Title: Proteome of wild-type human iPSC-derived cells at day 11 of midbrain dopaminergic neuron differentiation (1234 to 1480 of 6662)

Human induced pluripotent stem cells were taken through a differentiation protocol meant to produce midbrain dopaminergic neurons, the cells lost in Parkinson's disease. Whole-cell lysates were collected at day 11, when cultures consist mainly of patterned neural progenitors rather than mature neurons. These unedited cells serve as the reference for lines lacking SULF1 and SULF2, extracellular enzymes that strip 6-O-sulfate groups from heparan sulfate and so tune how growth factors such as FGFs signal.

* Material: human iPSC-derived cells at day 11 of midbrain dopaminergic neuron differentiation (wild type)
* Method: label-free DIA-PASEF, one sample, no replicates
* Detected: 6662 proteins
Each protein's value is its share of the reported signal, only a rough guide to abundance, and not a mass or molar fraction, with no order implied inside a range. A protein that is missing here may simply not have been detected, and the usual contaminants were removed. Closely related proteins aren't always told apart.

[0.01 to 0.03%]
gene,accession
ACO1,P21399
ADD3,Q9UEY8
AIMP1,Q12904
ANKRD13A,Q8IZ07
ANXA7,P20073
AP1S2,P56377
AP3D1,O14617
AQR,O60306
ARID2,Q68CP9
ARL2,P36404
ARPC1A,Q92747
ARVCF,O00192
ATAD2,Q6PL18
ATAD3A,Q9NVI7
ATP5MG,O75964
ATP5MK,Q96IX5
ATP5PF,P18859
ATP6V1B2,P21281
BCLAF1,Q9NYF8
BDH2,Q9BUT1
BLVRB,P30043
BSCL2,Q96G97
BZW1,Q7L1Q6
C11orf98,E9PRG8
CALB1,P05937
CAMK2D,Q13557
CAPN1,P07384
CAPNS1,P04632
CARM1,Q86X55
CBR1,P16152
CCDC167,Q9P0B6
CD2BP2,O95400
CHCHD3,Q9NX63
CHD1,O14646
CHLSN,Q9BRJ6
CHORDC1,Q9UHD1
CHTOP,Q9Y3Y2
COPB2,P35606
COPS6,Q7L5N1
COPS8,Q99627
COX7A2,P14406
CPSF7,Q8N684
CPVL,Q9H3G5
CRNKL1,Q9BZJ0
CRYZL1,O95825
CSDE1,O75534
CSNK2A1,P68400
CTPS2,Q9NRF8
CUTA,O60888
CUTC,Q9NTM9
CXADR,P78310
CYCS,P99999
CYP51A1,Q16850
CZIB,Q9NWV4
DCAF7,P61962
DDX18,Q9NVP1
DHRS7,Q9Y394
DLD,P09622
DNAJA1,P31689
DNASE2,O00115
DPYSL5,Q9BPU6
DR1,Q01658
ECHDC3,Q96DC8
EFL1,Q7Z2Z2
EIF2B3,Q9NR50
EIF3L,Q9Y262
EIF4B,P23588
EIF5,P55010
EPHB2,P29323
EPM2AIP1,Q7L775
ERLIN1,O75477
ERO1A,Q96HE7
ESYT1,Q9BSJ8
ETFB,P38117
EXOC5,O00471
EXOSC4,Q9NPD3
FAF1,Q9UNN5
FAH,P16930
FANCI,Q9NVI1
FARP1,Q9Y4F1
FKBP5,Q13451
FLNB,O75369
FNDC3A,Q9Y2H6
FREM2,Q5SZK8
FUBP3,Q96I24
FXR1,P51114
GAA,P10253
GAN,Q9H2C0
GBE1,Q04446
GNAQ,P50148
GNG2,P59768
GSTO1,P78417
HARS1,P12081
HAUS5,O94927
HDLBP,Q00341
HK2,P52789
HMGCS1,Q01581
HSD17B12,Q53GQ0
HTT,P42858
IFT74,Q96LB3
IMMT,Q16891
IVD,P26440
KIF1C,O43896
KIFAP3,Q92845
KLC1,Q07866
KLC2,Q9H0B6
KPNA3,O00505
KPNA6,O60684
KTN1,Q86UP2
LAMTOR2,Q9Y2Q5
LARP1,Q6PKG0
LRBA,P50851
MAP1LC3B2/MAP1LC3B,A6NCE7
MAP2,P11137
MAP2K6,P52564
MAP4K4,O95819
MFAP2,P55001
MRE11,P49959
MRPS7,Q9Y2R9
MSI1,O43347
MTHFD1L,Q6UB35
MTOR,P42345
NAE1,Q13564
NANS,Q9NR45
NAT10,Q9H0A0
NDE1,Q9NXR1
NEPRO,Q6NW34
NGFR,P08138
NHERF1,O14745
NIPBL,Q6KC79
NOC2L,Q9Y3T9
NOP2,P46087
NOP9,Q86U38
NPEPL1,Q8NDH3
NSD3,Q9BZ95
NSUN2,Q08J23
NT5C2,P49902
NUCB1,Q02818
NUDT21,O43809
NUP155,O75694
NUP210,Q8TEM1
NUP93,Q8N1F7
OXCT1,P55809
PAIP1,Q9H074
PAK2,Q13177
PBDC1,Q9BVG4
PDCD4,Q53EL6
PFAS,O15067
PHAF1,Q9BSU1
PITPNB,P48739
PLCB1,Q9NQ66
PLCD1,P51178
PLCH1,Q4KWH8
PLD3,Q8IV08
PLOD2,O00469
PLOD3,O60568
PLPP3,O14495
PNN,Q9H307
POLB,P06746
POLR2A,P24928
POLR3B,Q9NW08
POP4,O95707
PPM1G,O15355
PPP2R2A,P63151
PPP4R3B,Q5MIZ7
PPP5C,P53041
PRCP,P42785
PRMT1,Q99873
PRMT3,O60678
PRMT5,O14744
PRPF3,O43395
PRPF8,Q6P2Q9
PRTG,Q2VWP7
PSMB5,P28074
PSMD9,O00233
PSME1,Q06323
PTGR1,Q14914
PTPN6,P29350
PYGL,P06737
RAB8B,Q92930
RAD54L2,Q9Y4B4
RALA,P11233
RBX1,P62877
RECQL,P46063
RHOG,P84095
RNASET2,O00584
RNMT,O43148
ROCK1,Q13464
RPA3,P35244
RRP1B,Q14684
RTF1,Q92541
SBDS,Q9Y3A5
SCAMP3,O14828
SCRN1,Q12765
SEC22B,O75396
SEC61A1,P61619
SEC61G,P60059
SEPHS1,P49903
SERPINB9,P50453
SF3A2,Q15428
SF3B5,Q9BWJ5
SGPL1,O95470
SH3GL1,Q99961
SH3PXD2B,A1X283
SLC25A11,Q02978
SLC27A3,Q5K4L6
SLC44A2,Q8IWA5
SLC7A1,P30825
SLK,Q9H2G2
SMCHD1,A6NHR9
SMG1,Q96Q15
SMNDC1,O75940
SNX6,Q9UNH7
SPECC1L,Q69YQ0
SPIN1,Q9Y657
SPOUT1,Q5T280
SRFBP1,Q8NEF9
SRI,P30626
SRPK1,Q96SB4
SRRT,Q9BXP5
STAU1,O95793
STK24,Q9Y6E0
STRN,O43815
SUCLG2,Q96I99
TFAM,Q00059
THUMPD1,Q9NXG2
TIAL1,Q01085
TKFC,Q3LXA3
TMEM109,Q9BVC6
TOMM34,Q15785
TOMM40,O96008
TP53BP1,Q12888
TPM1,P09493
TPR,P12270
TRIM71,Q2Q1W2
TUBGCP2,Q9BSJ2
UBE2E2,Q96LR5
UBQLN4,Q9NRR5
UGGT1,Q9NYU2
UQCRB,P14927
USO1,O60763
VAPA,Q9P0L0
VCPIP1,Q96JH7
VRK1,Q99986
XAB2,Q9HCS7
XPO7,Q9UIA9
YME1L1,Q96TA2